**Metabolites in the digitonin-insoluble mitochondrial fraction of mouse bone marrow mesenchymal stem cells under normoxia**

Mouse bone marrow mesenchymal stem cells were grown for seven days at atmospheric oxygen. After the cytosol had been released with digitonin, the remaining pellet was taken as the mitochondrial fraction, extracted and analysed by HILIC LC-MS.

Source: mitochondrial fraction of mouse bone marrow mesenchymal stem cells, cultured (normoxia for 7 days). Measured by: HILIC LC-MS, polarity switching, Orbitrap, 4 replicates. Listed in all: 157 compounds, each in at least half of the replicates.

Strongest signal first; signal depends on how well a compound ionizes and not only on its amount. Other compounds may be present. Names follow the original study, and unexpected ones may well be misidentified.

| Rank | Metabolite |
| --- | --- |
| 1 | Creatine |
| 2 | Glycerophosphocholine |
| 3 | Proline |
| 4 | Glutathione |
| 5 | Arginine |
| 6 | Phenylalanine |
| 7 | Adenosine |
| 8 | AMP |
| 9 | Glutamic acid |
| 10 | Citric acid |
| 11 | Betaine |
| 12 | Phosphocholine |
| 13 | SM with a 16:0 acyl chain |
| 14 | Histidine |
| 15 | UDP-N-acetylglucosamine |
| 16 | ADP |
| 17 | NAD+ |
| 18 | Lactic acid |
| 19 | Malic acid |
| 20 | Pantothenic acid |
| 21 | ATP |
| 22 | Leucine |
| 23 | Sphinganine |
| 24 | Phosphocreatine |
| 25 | Pyroglutamic acid |
| 26 | Glutamine |
| 27 | CAR 2:0 |
| 28 | Aspartic acid |
| 29 | Valine |
| 30 | 1-Methylnicotinamide |
| 31 | Isoleucine |
| 32 | Tyrosine |
| 33 | S-Adenosylmethionine |
| 34 | Choline |
| 35 | Threonine |
| 36 | 7-Methylguanine |
| 37 | Carnitine |
| 38 | Alanine |
| 39 | Gluconic acid |
| 40 | Creatinine |
| 41 | Glycerol 2-phosphate |
| 42 | Tryptophan |
| 43 | N-Acetylneuraminic acid |
| 44 | 2-Phosphoglyceric acid or 3-Phosphoglyceric acid |
| 45 | NADP+ |
| 46 | 1-Methyladenosine |
| 47 | Phosphoenolpyruvic acid |
| 48 | Methylhistidine |
| 49 | Lysine |
| 50 | gamma-Glutamylcysteine |
| 51 | FAD |
| 52 | Citrulline |
| 53 | Ornithine |
| 54 | Hypoxanthine |
| 55 | N3,N4-Dimethylarginine |
| 56 | Inosine |
| 57 | 4-Imidazolone-5-propionic acid |
| 58 | UDP |
| 59 | Taurine |
| 60 | Asparagine |
| 61 | Pyruvic acid |
| 62 | CMP-N-acetylneuraminic acid |
| 63 | CAR 5:0;OH |
| 64 | 2-Oxoglutaric acid |
| 65 | Nicotinamide riboside |
| 66 | CAR 16:0 |
| 67 | gamma-Glutamylglycine |
| 68 | N6,N6,N6-Trimethyllysine |
| 69 | Uric acid |
| 70 | Glycerol 3-phosphate |
| 71 | Cytidine |
| 72 | Disaccharide |
| 73 | beta-Alanine |
| 74 | UMP |
| 75 | 4-Hydroxyphenyllactic acid |
| 76 | Hexose phosphate |
| 77 | Thiamine pyrophosphate |
| 78 | Pentose phosphate |
| 79 | CAR 18:0 |
| 80 | NADPH |
| 81 | ADP-ribose |
| 82 | CAR 3:0 |
| 83 | Homoarginine |
| 84 | GDP |
| 85 | Fumaric acid |
| 86 | Cysteinylglycine |
| 87 | UDP-glucose |
| 88 | GMP |
| 89 | CMP |
| 90 | UDP-glucuronic acid |
| 91 | 4-Hydroxyproline |
| 92 | Succinic acid |
| 93 | Aconitic acid |
| 94 | N-Acetylhistidine |
| 95 | Thiamine |
| 96 | Pseudouridine |
| 97 | N-Acetylserine |
| 98 | S-Adenosylhomocysteine |
| 99 | Glutathione disulfide |
| 100 | Deoxycarnitine |
| 101 | Carnosine |
| 102 | NADH |
| 103 | Guanosine |
| 104 | NMN |
| 105 | Glucosamine 6-phosphate |
| 106 | gamma-Glutamylglutamine |
| 107 | GDP-fucose |
| 108 | Uridine |
| 109 | Hexitol |
| 110 | Deoxycytidine |
| 111 | N-Formylmethionine |
| 112 | Xanthine |
| 113 | Phenylacetylglycine |
| 114 | Glycine |
| 115 | gamma-Glutamylglutamic acid |
| 116 | N-Acetylaspartic acid |
| 117 | gamma-Glutamylalanine |
| 118 | N6-Methyllysine |
| 119 | Methionine |
| 120 | cAMP |
| 121 | CDP-choline |
| 122 | Homocitrulline |
| 123 | Urocanic acid |
| 124 | Allantoin |
| 125 | Targinine |
| 126 | Serine |
| 127 | Guanine |
| 128 | Acetyl-CoA |
| 129 | Kynurenine |
| 130 | N-Acetylglutamine |
| 131 | Glyceraldehyde 3-phosphate |
| 132 | CAR 4:0 |
| 133 | Methionine sulfoxide |
| 134 | Ophthalmic acid |
| 135 | Dihydroxyacetone phosphate |
| 136 | epsilon-(gamma-Glutamyl)lysine |
| 137 | Erythritol |
| 138 | CAR 4:0;OH |
| 139 | Pentitol |
| 140 | Methionine sulfone |
| 141 | S-Lactoylglutathione |
| 142 | Sedoheptulose 7-phosphate |
| 143 | IMP |
| 144 | dTMP |
| 145 | Orotic acid |
| 146 | Argininosuccinic acid |
| 147 | Hypotaurine |
| 148 | CAR 3:0;DC |
| 149 | N-Acetylmethionine |
| 150 | Phosphoethanolamine |
| 151 | 5-Hydroxyindoleacetic acid |
| 152 | CDP-ethanolamine |
| 153 | Indole-3-carboxaldehyde |
| 154 | Guanidoacetic acid |
| 155 | Anserine |
| 156 | Deoxyuridine |
| 157 | S-(2-Succinyl)cysteine |

This pellet is not purified mitochondria: it also holds nuclei, membranes and other organelles, and its profile resembles that of whole cells. Creatine, glycerophosphocholine, proline and glutathione lead the list, with adenosine, AMP and citrate also near the top.